## Hnrnpa0 Heterogeneous nuclear ribonucleoprotein A0, Mus musculus (entries 1 to 248 of 497)

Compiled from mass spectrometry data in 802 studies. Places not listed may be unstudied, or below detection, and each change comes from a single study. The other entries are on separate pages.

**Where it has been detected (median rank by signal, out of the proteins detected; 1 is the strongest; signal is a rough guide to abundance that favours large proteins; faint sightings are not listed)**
• activated splenocytes  #9 of 5000 (1 study)
• splenic marginal zone B cells  #40 of 4900 (1 study)
• marginal zone B cells  #40 of 4900 (1 study)
• cortical neurons (Mus musculus with West Nile virus)  #69 of 4800 (1 study)
• neocortex  #81 of 5100 (1 study)
• retinal progenitor cells  #82 of 4700 (1 study)
• cortical projection neurons  #47 of 1400 (1 study)
• LSK hematopoietic stem and progenitor cells  #51 of 1500 (1 study)
• pancreatic epithelial cells  #120 of 5400 (1 study)
• neural retina  #140 of 6200 (2 studies, 110 to 180)
• renal proximal tubule cells  #82 of 2000 (1 study)
• bone marrow pro/pre-B cells  #120 of 4200 (1 study)
• AML cells  #150 of 5600 (1 study)
• bone marrow inflammatory monocytes  #170 of 6700 (1 study)
• gonadal white adipocytes  #200 of 7600 (1 study)
• tail tendon  #110 of 2300 (1 study)
• RAW264.7 cells (Mus musculus with Streptococcus suis)  #120 of 2800 (1 study)
• trachea  #81 of 1300 (1 study)
• neural stem cells  #140 of 3600 (4 studies, 78 to 520)
• primary myoblasts  #160 of 5000 (2 studies, 160 to 170)
• spinal cord stem cell cultures  #160 of 4900 (1 study)
• round spermatids  #180 of 6100 (2 studies, 180 to 190)
• pre-B cells  #130 of 3000 (2 studies, 45 to 210)
• T cells  #170 of 5100 (4 studies, 58 to 520)
• CD4+ T cells  #190 of 6100 (9 studies, middle half 160 to 370)
• preMegE bone marrow progenitors  #160 of 4200 (1 study)
• Ba/F3 cells  #180 of 4900 (3 studies, 150 to 190)
• kidney medullary cells  #170 of 4200 (1 study)
• Hepa 1-6 cells  #210 of 6100 (2 studies, 110 to 320)
• fetal liver HSPCs  #170 of 3800 (1 study)
• blood progenitor cells  #250 of 8300 (1 study)
• rod photoreceptors  #92 of 1100 (1 study)
• preCFU-E bone marrow progenitors  #190 of 4400 (1 study)
• pluripotent stem cells  #240 of 7000 (1 study)
• microglia  #240 of 6000 (9 studies, middle half 180 to 420)
• activated T cells  #150 of 2300 (1 study)
• bone marrow stromal cells  #89 of 800 (1 study)
• CD8+ T cells  #260 of 6500 (15 studies, middle half 230 to 320)
• lymph node T cells  #280 of 7000 (1 study)
• circle of Willis  #210 of 4000 (1 study)
• cortical GFP-negative cells  #210 of 3900 (2 studies, 190 to 240)
• kidney tubules  #260 of 6100 (2 studies, 220 to 310)
• glomerular endothelial cells  #220 of 4000 (1 study)
• hematopoietic progenitor cells  #280 of 6600 (1 study)
• liver sinusoidal endothelial cells  #280 of 6500 (1 study)
• Neuro-2a cells  #250 of 5200 (4 studies, 130 to 440)
• spleen B cells  #280 of 5900 (2 studies, 93 to 460)
• pancreatic cancer cells  #320 of 7100 (1 study)
• cortical neurons  #260 of 4900 (9 studies, middle half 110 to 600)
• BV-2 cells  #290 of 6000 (5 studies, 130 to 550)
• induced regulatory T cells  #240 of 3800 (1 study)
• thymus  #340 of 7800 (3 studies, 240 to 370)
• naive CD8+ T cells  #270 of 4700 (2 studies, 82 to 460)
• muscle stem cells  #310 of 5900 (2 studies, 280 to 340)
• preosteoclasts  #310 of 5600 (1 study)
• ovary  #350 of 6900 (2 studies, 300 to 390)
• primary neurons  #400 of 9200 (1 study)
• dentate gyrus granule cell layer  #260 of 3700 (1 study)
• iKras PDAC cells  #310 of 5100 (1 study)
• skin fibroblasts  #320 of 5400 (1 study)
• mesangial cells  #260 of 3500 (1 study)
• mIMCD-3 cells  #320 of 5100 (2 studies, 250 to 380)
• posterior presomitic mesoderm  #390 of 7400 (1 study)
• small cell lung cancer cells  #350 of 5700 (1 study)
• spleen  #370 of 6100 (13 studies, middle half 290 to 400)
• anterior presomitic mesoderm  #410 of 7500 (1 study)
• splenic CD4+ T cells  #190 of 1700 (1 study)
• somites  #410 of 7500 (1 study)
• embryonic stem cells  #330 of 4900 (26 studies, middle half 230 to 450)
• splenic red pulp macrophages  #380 of 6400 (1 study)
• head  #370 of 5800 (1 study)
• neuroblastoma tumor  #440 of 8200 (2 studies, 400 to 490)
• bone marrow monocytes  #310 of 4100 (1 study)
• lung tumor  #350 of 5000 (2 studies, 200 to 510)
• Hoxb8 progenitor cells  #350 of 4800 (1 study)
• IMG microglial cells  #450 of 7700 (2 studies, 300 to 590)
• spinal cord macrophages  #470 of 8400 (1 study)
• T-cell blasts  #340 of 4100 (1 study)
• NSC-34 cells  #420 of 6300 (1 study)
• activated B cells  #470 of 7800 (2 studies, 420 to 520)
• cancer-associated fibroblasts  #400 of 5500 (1 study)
• spinal cord neural stem cells  #400 of 5400 (1 study)
• proximal colon  #430 of 5900 (1 study)
• lineage-negative bone marrow cells  #350 of 4000 (1 study)
• distal colon  #430 of 6000 (1 study)
• large intestine  #480 of 7300 (1 study)
• cultured microglia  #480 of 7000 (1 study)
• natural killer cells  #380 of 4600 (2 studies, 150 to 610)
• bEnd.3 cells  #430 of 5300 (2 studies, 340 to 530)
• cytotoxic T cells  #480 of 6600 (5 studies, 200 to 700)
• gastruloids  #420 of 5000 (1 study)
• bone marrow  #400 of 4400 (4 studies, 240 to 1200)
• LLC cells  #440 of 5500 (1 study)
• E0771 cells  #470 of 6000 (1 study)
• naive CD4+ T cells  #360 of 3500 (4 studies, 130 to 470)
• Y1 cells  #360 of 3400 (1 study)
• lymph node fibroblastic reticular cells  #330 of 2800 (1 study)
• spleen T cells  #360 of 3300 (1 study)
• MutuDC cells  #500 of 6400 (1 study)
• LM3 cells  #480 of 5800 (1 study)
• suprachiasmatic nucleus  #240 of 1500 (1 study)
• bone marrow neutrophils  #400 of 4000 (3 studies, 300 to 460)
• CGR8 cells  #490 of 6000 (1 study)
• γδT17 cells  #500 of 6100 (1 study)
• forearm bone  #520 of 6400 (1 study)
• intestinal organoids  #450 of 4600 (3 studies, 230 to 740)
• spermatogonia  #510 of 5900 (2 studies, 350 to 680)
• liver endothelial cells  #430 of 4100 (1 study)
• cerebellum  #400 of 3500 (12 studies, middle half 250 to 590)
• RAW264.7 cells  #480 of 4900 (5 studies, 140 to 840)
• BMA3.1A7 cells  #510 of 5500 (1 study)
• CT26 cells  #320 of 2100 (1 study)
• cortical cultures  #360 of 2700 (2 studies, 230 to 500)
• embryo  #540 of 5700 (1 study)
• embryonic cerebral cortex  #560 of 6200 (2 studies, 250 to 870)
• embryonic fibroblasts  #500 of 4800 (26 studies, middle half 360 to 570)
• cardiac endothelial cells  #330 of 2100 (1 study)
• mast cells  #590 of 6600 (1 study)
• ear dermis  #320 of 2000 (1 study)
• cardiac outflow tract  #580 of 6200 (1 study)
• blood myeloid cells  #570 of 6000 (1 study)
• testis  #540 of 5200 (9 studies, middle half 400 to 550)
• retina  #410 of 3100 (15 studies, middle half 210 to 550)
• 3T3-L1 adipocytes  #410 of 3000 (1 study)
• pancreatic cancer organoids  #540 of 5100 (1 study)
• activated CD4+ T cells  #520 of 4600 (2 studies, 440 to 590)
• blood basophils  #460 of 3700 (1 study)
• intestinal epithelial cells  #660 of 7300 (1 study)
• AML12 cells  #500 of 4100 (3 studies, 110 to 570)
• mixed forebrain culture  #450 of 3300 (1 study)
• Pfa1 embryonic fibroblasts  #340 of 1900 (1 study)
• astrocytes  #650 of 6800 (2 studies, 350 to 950)
• calvarial osteoblasts  #560 of 4800 (1 study)
• colon crypt stem cells  #320 of 1600 (1 study)
• J774A.1 cells  #620 of 5900 (1 study)
• hematopoietic stem cells  #310 of 1500 (3 studies, 210 to 550)
• colon tuft cells  #230 of 830 (1 study)
• Th2 cells  #690 of 7200 (2 studies, 32 to 1300)
• MEF cells  #580 of 5100 (1 study)
• Hoxb8-FL cells  #420 of 2600 (1 study)
• C2C12 myotubes  #500 of 3700 (4 studies, 390 to 1200)
• spermatocytes  #690 of 7000 (1 study)
• CLU177 cells  #530 of 4100 (1 study)
• cortical cultures (Mus musculus with Human alphaherpesvirus 1)  #540 of 4100 (1 study)
• hippocampal CA pyramidal cell layer  #520 of 3800 (1 study)
• neural progenitor cells  #420 of 2400 (3 studies, 93 to 850)
• Pfa1 cells  #550 of 4100 (1 study)
• Hoxb8-derived macrophages  #620 of 5100 (2 studies, 270 to 960)
• cone photoreceptors  #290 of 1100 (1 study)
• NCU10K cells  #520 of 3600 (1 study)
• lens  #480 of 3100 (2 studies, 330 to 640)
• reprogrammed hepatocytes  #540 of 3800 (1 study)
• nucleus pulposus  #580 of 4300 (1 study)
• back skin dermis  #380 of 1900 (1 study)
• podocytes  #650 of 5500 (2 studies, 260 to 1000)
• pelvis  #700 of 6100 (1 study)
• back skin  #540 of 3600 (1 study)
• hepatoma cells  #840 of 8600 (1 study)
• peritoneal macrophages  #760 of 6800 (1 study)
• mammary tumor cells  #490 of 2800 (2 studies, 250 to 730)
• cortical thymic epithelial cells  #510 of 2900 (1 study)
• MIN6 cells  #710 of 5600 (2 studies, 680 to 740)
• lung neutrophils  #600 of 4000 (2 studies, 320 to 890)
• peritoneal exudate cells  #670 of 4700 (1 study)
• blastocyst  #630 of 4200 (5 studies, 260 to 680)
• liver-recruited macrophages  #670 of 4600 (1 study)
• fibroblasts  #790 of 6400 (2 studies, 560 to 1000)
• lung fibroblasts  #830 of 7100 (1 study)
• pancreatic islets  #750 of 5700 (6 studies, 600 to 1500)
• colon absorptive progenitor cells  #410 of 1600 (1 study)
• NIH-3T3 cells  #660 of 4300 (9 studies, middle half 330 to 710)
• cerebral cortex  #680 of 4400 (16 studies, middle half 560 to 890)
• osteoclasts  #600 of 3400 (1 study)
• cecum  #660 of 4200 (1 study)
• abscess interface (Mus musculus with Staphylococcus aureus)  #480 of 2200 (1 study)
• TtT/GF cells  #460 of 2000 (1 study)
• femur  #640 of 3700 (2 studies, 520 to 760)
• calvaria  #710 of 4600 (1 study)
• cochlea  #380 of 1300 (1 study)
• prostate  #580 of 3100 (2 studies, 480 to 690)
• cultured hippocampal neurons  #700 of 4400 (1 study)
• skin  #550 of 2600 (4 studies, 370 to 890)
• lung  #810 of 5400 (20 studies, middle half 700 to 1200)
• forepaw  #650 of 3500 (1 study)
• tibialis anterior muscle  #550 of 2500 (2 studies, 220 to 880)
• motor cortex  #510 of 2100 (1 study)
• Hoxb8-derived neutrophils  #700 of 3900 (1 study)
• alveolar type 2 cells  #690 of 3700 (1 study)
• brain endothelial cells  #690 of 3700 (6 studies, 290 to 800)
• ML-1 cells  #960 of 7000 (1 study)
• immortalized bone marrow-derived macrophages  #760 of 4400 (5 studies, 70 to 920)
• brainstem  #810 of 5000 (2 studies, 580 to 1000)
• colon enterocytes  #450 of 1500 (1 study)
• lung tumor-derived cells  #490 of 1800 (1 study)
• colon secretory progenitor cells  #390 of 1100 (1 study)
• embryo head  #1000 of 7400 (1 study)
• macrophages  #860 of 5500 (2 studies, 310 to 1400)
• stomach  #1000 of 7700 (3 studies, 680 to 1200)
• intestine  #910 of 6000 (4 studies, 840 to 980)
• B cells  #920 of 6000 (3 studies, 140 to 2500)
• EpH4 cells  #500 of 1800 (1 study)
• glomerulus  #770 of 4200 (5 studies, 300 to 930)
• MC3T3 cells  #260 of 480 (1 study)
• MH22a cells  #950 of 6300 (1 study)
• tenocytes  #940 of 6200 (1 study)
• cortical astrocytes  #760 of 3900 (2 studies, 360 to 1100)
• peripheral nerve  #660 of 2900 (1 study)
• sublingual gland  #760 of 3900 (1 study)
• jejunum  #900 of 5400 (3 studies, 770 to 1400)
• hippocampal neurons  #1100 of 7300 (2 studies, 640 to 1500)
• epididymal white adipose tissue  #860 of 4800 (5 studies, 360 to 1700)
• prefrontal cortex  #930 of 5600 (4 studies, 790 to 1700)
• paw skin  #1000 of 6900 (2 studies, 1000 to 1100)
• cortico-hippocampal neurons  #770 of 3800 (1 study)
• forebrain  #860 of 4700 (2 studies)
• pericytes  #900 of 5000 (1 study)
• C2C12 cells  #990 of 6100 (2 studies, 360 to 1600)
• olfactory bulb  #780 of 3600 (3 studies, 460 to 1100)
• Paneth cells  #880 of 4600 (1 study)
• lung endothelial cells  #390 of 900 (1 study)
• cecal submucosal edema  #600 of 2100 (1 study)
• brain  #940 of 5000 (43 studies, middle half 670 to 1300)
• heart endothelial cells  #390 of 820 (1 study)
• Paneth cells (Mus musculus with Salmonella enterica)  #920 of 4600 (1 study)
• spinal cord  #780 of 3300 (5 studies, 200 to 2100)
• thoracic aorta  #1200 of 7900 (1 study)
• bone marrow-derived dendritic cells  #740 of 2900 (2 studies, 630 to 850)
• hypothalamus  #970 of 5000 (8 studies, middle half 720 to 1400)
• frontal cortex  #900 of 4200 (3 studies, 660 to 1600)
• dorsal root ganglion  #1200 of 7900 (3 studies, 1100 to 3700)
• muscle satellite cells  #730 of 2700 (1 study)
• striatum  #950 of 4600 (10 studies, middle half 700 to 1600)
• B16 cells  #1100 of 5600 (1 study)
• gonadal adipose tissue  #1100 of 6400 (1 study)
• ileum  #560 of 1600 (3 studies, 390 to 730)
• alveolar macrophages  #890 of 4000 (1 study)
• colon epithelial cells  #980 of 4700 (5 studies, 520 to 1700)
• Purkinje cells  #730 of 2600 (1 study)
• granulosa cells  #810 of 3200 (1 study)
• colon  #830 of 3300 (12 studies, middle half 600 to 1000)
• immortalized macrophages  #850 of 3400 (2 studies, 650 to 1100)
• small intestine  #1100 of 6000 (2 studies, 520 to 1800)
• skeletal muscle endothelial cells  #420 of 810 (1 study)
• glomeruli  #1500 of 9700 (1 study)
• aortic root  #740 of 2400 (1 study)
• pulmonary artery smooth muscle cells  #720 of 2200 (1 study)
• kidney  #1100 of 5100 (24 studies, middle half 790 to 1500)
• Th17 cells  #1100 of 4600 (2 studies, 500 to 1600)